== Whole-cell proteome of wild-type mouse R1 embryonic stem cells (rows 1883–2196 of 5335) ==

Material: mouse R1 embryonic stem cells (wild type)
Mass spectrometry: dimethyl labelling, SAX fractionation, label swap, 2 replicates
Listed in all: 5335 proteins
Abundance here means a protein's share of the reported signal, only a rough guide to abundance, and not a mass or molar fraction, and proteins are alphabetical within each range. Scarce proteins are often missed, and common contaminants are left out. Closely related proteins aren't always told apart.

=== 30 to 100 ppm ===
Aak1
Aasdhppt
Abcd3
Abr
Abracl
Actr1b
Anapc5
Anxa1
Apool
Appl1
Arhgap5
Arhgef2
Arl2
Arvcf
Aspscr1
Atad1
Atl2
Atl3
Atp6ap1
Atp6v1d
Atpaf2
Aurka
Bcl2l13
Blvrb
Brca2
Brix1
Bud31
Capns1
Carnmt1
Cbfb
Cc2d1b
Ccdc124
Ccdc22
Ccdc50
Ccdc6
Ccz1
Cdc37l1
Cdk6
Cdk9
Cfap20
Cfap36
Chaf1a
Chtop
Ciao2b
Cltb
Cnot10
Cog3
Coro1b
Cotl1
Cpsf7
Creld2
Crk
Csnk1a1
Csrp2
Ctbp1
Ctsl
Cwc27
Cwf19l2
Dap3
Dctpp1
Dhps
Dna2
Dnaja3
Dnajc11
Drosha
Dvl2
Dync2i1
Dynll2
Dynlrb1
Ech1
Echdc2
Edc3
Eed
Efl1
Elovl1
Emc1
Enah
Ep300
Eras
Ergic1
Erh
Eri1
Esf1
Exoc3
Exosc8
Fam98a
Fkbp2
Fn1
Fntb
Frg1
Gale
Gclc
Gdf3
Ggct
Gid8
Gins2
Gmppa
Gnl2
Gnpat
Golga3
Gorasp2
Gpn1
Grsf1
Gsk3b
Gtf2b
Gtf2f2
Haus1
Haus3
Helz
Herc2
Hexim1
Hgs
Hibch
Hip1
Hmgcl
Hnrnpr
Hs1bp3
Htra2
Idh3g
Igf2r
Ilk
Ilkap
IntS13
Ints2
Iqgap2
Itch
Jam2
Katnb1
Kdm3a
Kgd4
Kifc1
Lamtor2
Lancl1
Larp4
Larp7
Lefty2/Lefty1
Lims1
Lmna
Lpcat3
Lsm14a
Lss
Luzp1
Lzic
Map1a
Mapk14
Mapk3
Mapk8
Mapre2
Mccc2
Mme
Mnat1
Mocs3
Mov10
Mpi
Mri1
Mrpl11
Mrpl12
Mrpl37
Mrpl44
Mrpl46
Mrpl48
Mrpl49
Mrpl51
Mrps2
Mrps22
Mrps30
Mrps34
Mrps5
Mtdh
Mtpn
Mtr
Naglu
Nat10
Naxe
Ncapd3
Ncln
Ndufab1
Ndufb4
Ndufs4
Ndufv2
Nfu1
Nme7
Nmt2
Nol9
Nploc4
Nt5dc1
Nuf2
Oard1
Otud4
Oxa1l
Pakap
Palm3
Parg
Parn
Parvb
Pdhx
Pdlim1
Pepd
Pex19
Pfdn4
Pfkm
Pgm3
Pgrmc1
Pir
Pkn2
Pmm2
Pms1
Polb
Poldip3
Polr1a
Polr1b
Polr2g
Polr2h
Ppil4
Ppm1f
Ppp1r21
Ppp1r8
Ppp6r1
Prkaa1
Prrc2a
Prrc2b
Psph
Ptpn6
Ptrh2
Pus10
Rab11fip5
Rabep2
Rbpms
Rbpms2
Rfwd3
Rnaseh2a
Rnf2
Rnf20
Rnf213
Rpl22l1
Rps29
Rsu1
RtcA
Rtf1
Sacm1l
Scamp3
Sdf4
Sec22b
Sec23a
Sec24b
Sec63
Serpinb1a
Sgpl1
Sh3bgrl3
Sh3gl2
Shq1
Skic2
Slc12a7
Slc25a11
Smad2
Sms
Smyd3
Spc25
Srsf2
Ssr4
Stam
Stk4
Sugp1
Taf6
Tbce
Tfam
Thoc1
Thoc2
Thoc3
Tial1
Timm23
Timm50
Timm8a1
Tm9sf4
Tmed2
Tmem11
Tmod3
Tmx3
Tnpo2
Tomm22
Topbp1
Tpmt
Trim37
Trmt6
Tsg101
Ttc1
Ttc4
Tuba3a
Tut1
Tut4
Txndc17
Uba5
Ubap2
Ube3c
Ubr1
Ubxn7
Ufl1
Ufm1
Unc45a
Urb2
Usp19
Usp34
Vps13c
Vps52
Washc2
Wdr26
Wdr55
Wdr75
Wipi2
Yes1
Ylpm1
Zc3hav1
Zfr
Zmym1